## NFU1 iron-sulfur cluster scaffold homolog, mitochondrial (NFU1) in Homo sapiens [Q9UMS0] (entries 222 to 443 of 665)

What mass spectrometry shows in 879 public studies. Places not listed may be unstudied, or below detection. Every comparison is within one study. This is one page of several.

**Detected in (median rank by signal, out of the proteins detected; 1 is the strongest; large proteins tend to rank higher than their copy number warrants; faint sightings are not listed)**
• MFM223 and MDA-MB-231 cells — no. 2700 of 6900 (1 study)
• CHME3 cells — no. 2000 of 3800 (1 study)
• pancreatic stellate cells — no. 2100 of 4200 (1 study)
• HFF-1 cells — no. 2400 of 5400 (3 studies, 2000 to 2400)
• TT cells — no. 2900 of 8100 (1 study)
• A549 cells (Homo sapiens with Influenza A virus) — no. 2700 of 7100 (4 studies, 1700 to 4100)
• KGN cells — no. 2100 of 4100 (3 studies, 1700 to 2800)
• lung tumor — no. 2500 of 5900 (2 studies, 2400 to 2600)
• LS180 cells — no. 3400 of 11000 (1 study)
• BLM cells — no. 2900 of 7700 (1 study)
• ChiPS4 cells — no. 2000 of 3900 (1 study)
• HT-29 cells — no. 3100 of 9100 (3 studies, 1900 to 3600)
• QBI-293 cells — no. 2700 of 7000 (1 study)
• BT-20 cells — no. 2500 of 6000 (2 studies, 1700 to 3400)
• RD cells — no. 2900 of 7700 (2 studies, 2600 to 3100)
• OCI-Ly1 cells — no. 2900 of 7900 (1 study)
• astrocytes (Homo sapiens with Human immunodeficiency virus 1 with Severe acute respiratory syndrome coronavirus 2) — no. 2500 of 5600 (1 study)
• A431/CCKBR cells — no. 2000 of 3500 (1 study)
• SeAx cells — no. 1900 of 3500 (1 study)
• hepatocyte spheroids — no. 1800 of 3100 (1 study)
• NCI-H2030 cells — no. 2500 of 5600 (2 studies, 2400 to 2600)
• U1 cells (Homo sapiens with Human immunodeficiency virus 1) — no. 2700 of 6400 (1 study)
• MCF10A cells — no. 2800 of 7200 (5 studies, 2000 to 4000)
• hTERT RPE-1 cells — no. 2800 of 7100 (3 studies, 2100 to 3800)
• leukemic stem/progenitor cells — no. 3000 of 7800 (1 study)
• lung adenocarcinoma cells — no. 2800 of 7100 (2 studies, 2700 to 2900)
• THP-1 cells (Homo sapiens with Mycobacterium marinum) — no. 1900 of 3100 (1 study)
• stem cell-derived cerebral organoids — no. 2500 of 5600 (1 study)
• LS1034 cells — no. 3000 of 7900 (1 study)
• NB4 cells — no. 2400 of 4900 (2 studies, 1900 to 2800)
• medulloblastoma tumor — no. 3100 of 8300 (1 study)
• BJ-5ta cells — no. 2700 of 6400 (1 study)
• Merkel cell carcinoma xenograft tumor (Homo sapiens with Mus musculus) — no. 3500 of 11000 (1 study)
• Purkinje cells — no. 2000 of 3400 (1 study)
• hepatic progenitor cells — no. 2000 of 3400 (1 study)
• SK-BR-3 cells — no. 2600 of 5700 (2 studies, 1800 to 3400)
• A549 cells (Homo sapiens with Simian adenovirus Y25 with Severe acute respiratory syndrome coronavirus 2) — no. 2700 of 6400 (1 study)
• neural progenitor cells — no. 2800 of 6500 (4 studies, 590 to 3400)
• A549-ACE2 cells — no. 2500 of 5400 (2 studies, 1700 to 3300)
• NCI-H1975 cells — no. 3000 of 7900 (1 study)
• mature monocyte-derived dendritic cells (Homo sapiens with human herpesvirus 2) — no. 2100 of 3800 (1 study)
• ABC-1 cells — no. 2000 of 3300 (1 study)
• intrahepatic cholangiocarcinoma cell lines — no. 1800 of 2700 (1 study)
• colorectal tumor — no. 2700 of 6100 (3 studies, 2500 to 2800)
• MDA-MB-231 cells — no. 2500 of 5100 (23 studies, middle half 1800 to 2800)
• HEL cells — no. 2600 of 5500 (1 study)
• frontal cortex — no. 2200 of 4100 (3 studies, 1100 to 3400)
• T-ALL cells — no. 3000 of 7500 (1 study)
• motor cortex — no. 1900 of 3000 (1 study)
• THP-1 cells (Homo sapiens with Semliki Forest virus) — no. 2500 of 4900 (1 study)
• skin fibroblasts — no. 2300 of 4500 (6 studies, 1800 to 2900)
• colorectal cancer organoids — no. 2800 of 6200 (3 studies, 780 to 3300)
• trophoblast stem cells — no. 2500 of 5200 (2 studies, 2200 to 2900)
• A-498 cells — no. 3000 of 7400 (1 study)
• liver — no. 2400 of 4900 (12 studies, middle half 2200 to 2800)
• H1792 cells — no. 1900 of 2900 (1 study)
• low-grade serous ovarian carcinoma cell lines — no. 2600 of 5500 (1 study)
• ACH-3P cells — no. 1800 of 2600 (1 study)
• mobilized peripheral blood CD34+ cells — no. 3200 of 8300 (1 study)
• bone marrow mesenchymal stromal cells — no. 2500 of 4800 (2 studies, 2000 to 2900)
• adipose-derived stem cells — no. 2000 of 3100 (1 study)
• lung microvascular endothelial cells — no. 2400 of 4600 (1 study)
• cerebellum — no. 2200 of 3800 (2 studies, 2100 to 2300)
• monocyte-derived mature dendritic cells (Homo sapiens with Human alphaherpesvirus 2) — no. 2200 of 3900 (1 study)
• brain microvascular endothelial cells — no. 2500 of 5100 (4 studies, 2100 to 2700)
• low-density neutrophils — no. 2000 of 3200 (1 study)
• SW620 cells — no. 2900 of 6500 (3 studies, 1900 to 3000)
• Expi293F cells — no. 2100 of 3400 (1 study)
• hepatocytes — no. 2300 of 4300 (6 studies, 1900 to 2700)
• colon mucosa — no. 2400 of 4600 (2 studies, 2100 to 2700)
• EGI-1 cells — no. 2700 of 5800 (1 study)
• mature monocyte-derived dendritic cells — no. 2200 of 3800 (1 study)
• pancreatic tumor epithelium — no. 2000 of 3200 (1 study)
• hepatic stellate cells — no. 2900 of 6400 (1 study)
• neutrophils — no. 2600 of 5000 (1 study)
• iPSC-derived retinal pigment epithelium — no. 3100 of 7600 (1 study)
• THP-1 cells — no. 2700 of 5500 (14 studies, middle half 2200 to 3500)
• U251 cells — no. 2700 of 5400 (3 studies, 1800 to 3800)
• monocyte-derived mature dendritic cells — no. 2300 of 3900 (1 study)
• KG-1 cells — no. 2800 of 6000 (1 study)
• kidney tubules — no. 2500 of 5000 (1 study)
• paraganglioma — no. 2100 of 3500 (1 study)
• A549 cells (Homo sapiens with Human adenovirus C serotype 5) — no. 2700 of 5600 (1 study)
• retinal pigment epithelium — no. 3100 of 7100 (1 study)
• ECRF24 cells — no. 2100 of 3300 (1 study)
• A549 cells (Homo sapiens with Influenza B virus) — no. 2700 of 5300 (1 study)
• AGS cells — no. 2700 of 5300 (3 studies, 2600 to 2900)
• T-REx-293 cells — no. 3500 of 8900 (1 study)
• pancreatic duct-like organoids — no. 2600 of 5200 (2 studies, 2500 to 2800)
• colon — no. 2800 of 5800 (2 studies, 2700 to 3000)
• AC16 cells (Homo sapiens with Severe acute respiratory syndrome coronavirus 2) — no. 2400 of 4400 (1 study)
• AML cells — no. 2800 of 5800 (4 studies, 2500 to 3700)
• C3A cells — no. 2200 of 3400 (1 study)
• transplanted colon organoids — no. 2500 of 4700 (1 study)
• ES-2 cells — no. 2600 of 4800 (1 study)
• trophectoderm stem cells — no. 2000 of 3000 (1 study)
• Mast97 cells — no. 3500 of 8700 (1 study)
• SK-N-BE(2) cells (Homo sapiens with Human alphaherpesvirus 3) — no. 2800 of 5600 (1 study)
• A375 cells — no. 2900 of 6000 (9 studies, middle half 2700 to 3100)
• WPMY-1 cells — no. 2100 of 3100 (1 study)
• HBEC3-KT cells — no. 2500 of 4600 (1 study)
• HaCaT cells — no. 3600 of 9000 (2 studies, 2400 to 4800)
• KURAMOCHI cells — no. 2700 of 5100 (1 study)
• tumor pericytes — no. 2800 of 5600 (1 study)
• hippocampus — no. 2600 of 4800 (1 study)
• GAMG cells — no. 3200 of 7000 (2 studies, 3100 to 3200)
• RPE1 cells — no. 2700 of 5100 (2 studies, 2400 to 3000)
• endometrium — no. 2400 of 4000 (1 study)
• premotor cortex — no. 2300 of 3700 (1 study)
• Flp-In T-REx 293 cells — no. 3500 of 8300 (1 study)
• fibroblasts (Homo sapiens with Human betaherpesvirus 5) — no. 3200 of 6900 (1 study)
• coronary artery smooth muscle cells — no. 2300 of 3600 (2 studies)
• SK-N-BE(2) cells — no. 3100 of 6600 (2 studies, 2600 to 3600)
• GSC456 glioblastoma stem cells — no. 3200 of 7000 (1 study)
• pericytes — no. 3100 of 6500 (1 study)
• MV4-11 cells — no. 3100 of 6300 (6 studies, 1900 to 4200)
• HGEK-16 gingival keratinocytes — no. 2100 of 3100 (1 study)
• substantia nigra — no. 2700 of 5000 (2 studies)
• enteroids — no. 3000 of 6300 (1 study)
• pancreatic cancer cell lines — no. 2300 of 3500 (1 study)
• monocyte-derived mature dendritic cells (Homo sapiens with Human alphaherpesvirus 1) — no. 2400 of 3900 (1 study)
• cerebral organoids — no. 3000 of 6100 (5 studies, 2400 to 5200)
• bronchial epithelial cells — no. 2600 of 4600 (2 studies, 1900 to 3300)
• mature monocyte-derived dendritic cells (Homo sapiens with human herpesvirus 1) — no. 2400 of 3800 (1 study)
• thyroid gland — no. 2500 of 4100 (2 studies, 2100 to 2900)
• HEK293 Flp-In cells — no. 3500 of 8400 (1 study)
• SW1463 cells — no. 3600 of 8600 (1 study)
• RC-K8 cells — no. 3400 of 7800 (1 study)
• colon organoids — no. 3300 of 7500 (1 study)
• A431 cells — no. 3500 of 8000 (2 studies, 2900 to 4000)
• HepAD38 cells — no. 2600 of 4400 (1 study)
• OCI-AML3 cells — no. 2600 of 4300 (3 studies, 2500 to 3200)
• bone marrow mesenchymal stem cells — no. 2500 of 4000 (1 study)
• SiHa cells (Homo sapiens with Human papillomavirus type 16) — no. 2400 of 3900 (1 study)
• SNU-C5 cells (Homo sapiens with Escherichia coli) — no. 3700 of 9100 (1 study)
• SW480 and SW620 cells — no. 2400 of 3700 (1 study)
• synovial membrane — no. 3300 of 7000 (1 study)
• iPSC-derived neurons — no. 3300 of 6900 (5 studies, 1600 to 5300)
• skin — no. 2900 of 5300 (2 studies, 2400 to 3300)
• OKF6/TERT1 cells — no. 2500 of 4100 (1 study)
• A549 cells (Homo sapiens with Severe acute respiratory syndrome coronavirus 2) — no. 2700 of 4500 (3 studies, 2200 to 2800)
• JeKo-1 cells — no. 2900 of 5500 (1 study)
• bile duct — no. 2700 of 4600 (1 study)
• breast tumor — no. 2700 of 4700 (4 studies, 2400 to 3900)
• A1847 cells — no. 2600 of 4400 (1 study)
• choroid plexus organoids — no. 3200 of 6300 (1 study)
• DAOY cells — no. 3100 of 5900 (2 studies, 2900 to 3200)
• iPSC-derived cardiomyocyte differentiation culture — no. 2600 of 4400 (1 study)
• teratoma — no. 2300 of 3400 (1 study)
• lentoid bodies — no. 3700 of 8700 (1 study)
• SK-MEL-147 cells — no. 3500 of 8000 (1 study)
• SK-N-SH cells (Homo sapiens with Severe acute respiratory syndrome coronavirus 2) — no. 2700 of 4600 (1 study)
• LS174T cells — no. 2700 of 4700 (2 studies, 2200 to 3300)
• pancreas — no. 3100 of 6200 (3 studies, 2900 to 3300)
• exocrine pancreas — no. 3300 of 6700 (1 study)
• HFFF2 cells (Homo sapiens with Human betaherpesvirus 5) — no. 3300 of 6800 (1 study)
• temporal cortex — no. 2800 of 4800 (2 studies, 2700 to 2800)
• MOLT-4 cells — no. 3100 of 6100 (1 study)
• Caki-1 cells — no. 2300 of 3400 (1 study)
• SNU-C5 cells — no. 3600 of 8000 (1 study)
• skin organoid epidermis — no. 3400 of 7100 (1 study)
• DKFZ-BT40 cells — no. 3000 of 5600 (1 study)
• THP-1 macrophages — no. 3000 of 5500 (5 studies, 2200 to 4500)
• liver spheroids — no. 3100 of 5900 (1 study)
• pluripotent stem cell-derived neurons — no. 2600 of 4100 (1 study)
• Hs 578T cells — no. 3000 of 5600 (2 studies, 2500 to 3500)
• SUM159PT cells — no. 3000 of 5600 (4 studies, 2400 to 3500)
• KCNR cells — no. 3800 of 8700 (1 study)
• cortical organoids — no. 3000 of 5400 (2 studies, 2700 to 3200)
• brain — no. 2700 of 4500 (4 studies, 1400 to 3400)
• Tig120 fibroblasts — no. 2400 of 3500 (1 study)
• MelJuSo cells — no. 3300 of 6700 (1 study)
• ovarian clear cell carcinoma cells — no. 3200 of 6100 (1 study)
• DKFZ-BT66 cells — no. 3100 of 5700 (1 study)
• iPSC-derived astrocytes (Homo sapiens with JC polyomavirus) — no. 3500 of 7600 (1 study)
• pleura — no. 3000 of 5500 (1 study)
• mammary epithelial and breast cancer cell lines — no. 2700 of 4300 (1 study)
• adrenal gland — no. 3200 of 6300 (3 studies, 2400 to 3500)
• MDA-MB-468 cells — no. 3200 of 6200 (4 studies, 2600 to 3700)
• liver metastasis — no. 3400 of 7000 (1 study)
• acute myeloid leukemia cells — no. 2700 of 4300 (1 study)
• liver sinusoidal endothelial cells — no. 3400 of 6800 (1 study)
• induced hepatocytes — no. 3200 of 5900 (1 study)
• OVSAHO cells — no. 2900 of 5000 (1 study)
• iPSC-derived cardiac cells — no. 3400 of 6800 (1 study)
• urinary bladder — no. 2800 of 4600 (1 study)
• SIG-M5 cells — no. 3200 of 5800 (1 study)
• SH-SY5Y cells — no. 3600 of 7500 (9 studies, middle half 2500 to 4900)
• OVCAR-8 cells — no. 3300 of 6300 (2 studies, 2000 to 4600)
• KM12 cells — no. 3400 of 6700 (1 study)
• nasal epithelium ALI culture — no. 2700 of 4300 (1 study)
• NCI-H1568 cells — no. 3500 of 7200 (1 study)
• craniopharyngioma — no. 2500 of 3600 (1 study)
• peripheral blood mononuclear cells — no. 3300 of 6300 (3 studies, 2300 to 4300)
• Ewing sarcoma xenograft tumors (Homo sapiens with Mus musculus) — no. 3100 of 5600 (1 study)
• iPSC-derived midbrain dopaminergic neurons — no. 3500 of 6800 (2 studies, 3200 to 3800)
• Panc-1 cells — no. 3400 of 6600 (5 studies, 2500 to 4000)
• diffuse intrinsic pontine glioma cells — no. 2600 of 3800 (1 study)
• bronchial epithelial cells (Homo sapiens with Severe acute respiratory syndrome coronavirus 2) — no. 3100 of 5400 (1 study)
• SK-HEP-1 cells — no. 2500 of 3600 (1 study)
• LM3 cells — no. 3100 of 5300 (1 study)
• IGROV1 cells — no. 3000 of 5200 (1 study)
• occipital cortex — no. 2600 of 3800 (1 study)
• kidney cortex — no. 2900 of 4600 (2 studies, 1900 to 3800)
• RKO cells — no. 3500 of 7000 (5 studies, 2300 to 4200)
• SD-1 cells — no. 3200 of 5700 (1 study)
• bronchial epithelial cells (Homo sapiens with Severe acute respiratory syndrome-related coronavirus) — no. 3100 of 5400 (1 study)
• kidney tubular epithelial cells — no. 4100 of 9200 (1 study)
• LGG275 astrocytoma cells — no. 3100 of 5300 (1 study)
• U937 cells — no. 3200 of 5800 (5 studies, 2000 to 4500)
• BT-549 cells — no. 3600 of 7200 (2 studies, 3000 to 4300)
• nasal epithelium ALI culture (Homo sapiens with Severe acute respiratory syndrome coronavirus 2) — no. 2800 of 4300 (1 study)
• renal proximal tubular epithelial cells — no. 3700 of 7500 (1 study)
• MM6 cells — no. 3300 of 5900 (1 study)
• HD-MB03 cells — no. 2800 of 4300 (2 studies, 2200 to 3400)
• OCI-AML2 cells — no. 3100 of 5200 (2 studies, 2500 to 3800)
• SKM-1 cells — no. 3300 of 6000 (1 study)
• medulloblastoma — no. 3800 of 7700 (2 studies, 3000 to 4600)
• MKL-1 cells (Homo sapiens with Merkel cell polyomavirus) — no. 2700 of 3900 (1 study)
• T cells — no. 3200 of 5400 (1 study)
• SW1990 cells — no. 3700 of 7000 (1 study)
• peripheral blood leukemia cells — no. 3300 of 5700 (2 studies, 3000 to 3700)